**Restoring the altRP operon in a zinc-limited Mycolicibacterium smegmatis deletion mutant**

A Mycolicibacterium smegmatis mc2155 mutant lacking the altRP operon was compared with the same mutant carrying the operon supplied again in trans, both grown in Sauton's medium without added zinc (about 100 nM). The operon encodes zinc-independent paralogues of ribosomal proteins used when zinc is scarce. Whole-cell proteins were measured by spectral counting.

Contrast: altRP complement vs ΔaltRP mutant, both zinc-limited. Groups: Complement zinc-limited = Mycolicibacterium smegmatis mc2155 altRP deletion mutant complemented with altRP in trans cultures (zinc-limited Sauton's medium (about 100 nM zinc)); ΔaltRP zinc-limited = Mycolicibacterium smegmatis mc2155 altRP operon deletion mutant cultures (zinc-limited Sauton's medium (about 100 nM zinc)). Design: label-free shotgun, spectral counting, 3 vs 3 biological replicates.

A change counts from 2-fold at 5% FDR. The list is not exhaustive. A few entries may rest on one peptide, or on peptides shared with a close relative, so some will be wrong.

Of 6935 proteins compared, 36 were higher and 36 lower in “Complement zinc-limited” than in “ΔaltRP zinc-limited”.

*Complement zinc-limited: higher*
Gene or accession	Description	Fold change	Same direction in	q
MSMEG_0538	Regulatory protein, MarR	54×	3/3	0.008
MSMEG_0593	LUD domain-containing protein	40×	3/3	0.02
ung	Uracil-DNA glycosylase	12×	3/3	0.05
MSMEG_6235	Thiopurine S-methyltransferase (Tpmt) superfamily protein	7.7×	3/3	0.04
MSMEG_1546	Coenzyme B12-dependent glycerol dehydrogenase small subunit	7.5×	3/3	0.01
MSMEG_1392	Alcohol dehydrogenase, class IV	7.1×	3/3	0.006
MSMEG_3302	Short-chain dehydrogenase/reductase SDR	5.6×	3/3	0.03
MSMEG_5733	Universal stress protein family protein	5×	3/3	0.01
MSMEG_2580		3.8×	3/3	0.04
MSMEG_1669		3.5×	3/3	0.03
MSMEG_5639	Enoyl-CoA hydratase	3.3×	3/3	0.02
MSMEG_4645		3.3×	3/3	0.04
MSMEG_5245	Universal stress protein family protein	3.2×	3/3	0.04
ino1	Inositol-3-phosphate synthase	3.1×	3/3	0.03
MSMEG_1951	Conserved domain protein	3.1×	3/3	0.05
MSMEG_5246	NAD(P)H nitroreductase acg	3×	3/3	0.01
folD	Bifunctional protein FolD	2.7×	3/3	0.05
MSMEG_5136	Helix-turn-helix motif	2.6×	3/3	0.04
MSMEG_0814	Membrane protein	2.1×	3/3	0.05
MSMEG_6049	Secreted protein	2×	3/3	0.02
MSMEG_0114	Extracellular solute-binding protein, family protein 3	2×	3/3	0.02

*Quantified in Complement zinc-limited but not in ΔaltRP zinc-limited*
Gene or accession	Protein	Replicates detected
MSMEG_6068		3/3
rpsR1	Small ribosomal subunit protein bS18A	3/3
MSMEG_0773	Acetyltransferase	3/3
cysH	Adenosine 5'-phosphosulfate reductase	3/3
MSMEG_3944	Two component transcriptional regulatory protein devr	3/3
MSMEG_0537	DUF5313 domain-containing protein	3/3
rpmG2	Large ribosomal subunit protein bL33B	3/3
MSMEG_0435	Allophanate hydrolase subunit 2	3/3
MSMEG_3424	S-adenosyl-L-methionine-dependent methyltransferase	3/3
MSMEG_4353	Uncharacterized protein	3/3
MSMEG_6343	Phosphoesterase	3/3
rpsN	Small ribosomal subunit protein uS14A	3/3
MSMEG_2784		3/3
MSMEG_2269	NHL repeat protein	3/3
MSMEG_4261	Cytochrome bc1 complex cytochrome c subunit	3/3

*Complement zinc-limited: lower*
Gene or accession	Protein	Fold change	Same direction in	q
MSMEG_0911		40×	3/3	0.008
MSMEG_6257	Aspartokinase	17×	3/3	0.04
MSMEG_0559	Probable cold shock protein A	9.3×	3/3	0.001
MSMEG_4196	LppL protein	5.7×	3/3	0.05
MSMEG_1517	Spfh domain/band 7 family protein, putative	5.5×	3/3	0.04
rpsR2	Small ribosomal subunit protein bS18B	4.7×	3/3	0.04
MSMEG_5042		4.3×	3/3	0.03
MSMEG_3477	Possible inv protein	4.2×	3/3	0.03
MSMEG_0505	Probable sugar ABC transporter, substrate-binding protein, putative	4.2×	3/3	0.02
obg	GTPase Obg	4×	3/3	0.03
MSMEG_6929	Integral membrane protein MviN, putative	3.8×	3/3	0.03
MSMEG_5568	Clavaldehyde dehydrogenase	3.8×	3/3	0.02
recA	Protein RecA	3.4×	3/3	0.008
MSMEG_6783	Integral membrane protein	3.2×	3/3	0.03
MSMEG_0422	Transferase	3×	3/3	0.008
tig	Trigger factor	2.8×	3/3	0.04
MSMEG_3042		2.7×	3/3	0.05
MSMEG_0002	6-phosphogluconate dehydrogenase, decarboxylating	2.6×	3/3	0.04
MSMEG_1365		2.4×	3/3	0.03
MSMEG_1345		2.4×	3/3	0.02
tuf	Elongation factor Tu	2.2×	3/3	0.02
groEL2	Chaperonin GroEL 2	2.1×	3/3	0.02
rplB	Large ribosomal subunit protein uL2	2.1×	3/3	0.03
MSMEG_6859	Oxidoreductase	2.1×	3/3	0.02
rplA	Large ribosomal subunit protein uL1	2×	3/3	0.04

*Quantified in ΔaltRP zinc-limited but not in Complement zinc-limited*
Id	Protein name	Replicates detected
proB	Glutamate 5-kinase	3/3
MSMEG_5119		3/3
MSMEG_0530	Short chain dehydrogenase	3/3
MSMEG_4979		3/3
MSMEG_1242		3/3
MSMEG_5004	Nuclease SbcCD subunit D	3/3
ruvB	Holliday junction branch migration complex subunit RuvB	3/3
MSMEG_2206		3/3
MSMEG_3437	Esterase family protein	3/3
MSMEG_2205	Acyl-CoA dehydrogenase	3/3
recC	RecBCD enzyme subunit RecC	3/3

The complemented strain regains the operon products bS18A, uS14A, bL33B and MSMEG_6068, and has less of the zinc-binding paralogue bS18B. Several DNA recombination and repair proteins, including RecA, RuvB, RecC and SbcD, are higher in the mutant, as are cold shock protein A, Obg and trigger factor. The complementing copy is expressed from outside its native locus, so its levels may not match the wild type exactly.